Thiol-disulfide oxidoreductase LTO1 (LTO1) in Arabidopsis thaliana [Q8L540]

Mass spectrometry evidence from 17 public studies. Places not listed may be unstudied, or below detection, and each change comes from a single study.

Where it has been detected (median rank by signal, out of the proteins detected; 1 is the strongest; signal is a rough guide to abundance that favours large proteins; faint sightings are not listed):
shoot [no. 1800 of 5200 (4 studies, 950 to 2700)]
leaf [no. 1700 of 3500 (2 studies, 1700 to 1800)]
seedling [no. 2700 of 5700 (6 studies, 1200 to 4200)]
seed [no. 5200 of 7800 (1 study)]
whole plant [no. 6200 of 10000 (1 study)]

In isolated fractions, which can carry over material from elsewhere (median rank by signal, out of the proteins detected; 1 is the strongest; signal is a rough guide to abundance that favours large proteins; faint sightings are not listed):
shoot, thylakoids [no. 280 of 2600 (1 study)]
leaf, thylakoid membranes [no. 560 of 2000 (1 study)]

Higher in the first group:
dry seeds of Arabidopsis thaliana | YFP-AFP2 overexpression vs dwa1 dwa2 double mutant, both in dwa1 dwa2 background | 6.2x (n=3)
Arabidopsis thaliana plants | carbon starvation vs control with carbon, in atg7 knockout | quantified only in atg7 carbon starvation (n=4)

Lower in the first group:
seedlings of Arabidopsis thaliana Col-0 | gun1-101 clpc1 double mutant (20 days) vs wild type (11 days) | 2.9x (n=3)
seedlings of Arabidopsis thaliana Col-0 | 150 mM NaCl for 2 days vs untreated, in Col-0 | 2.7x (n=3)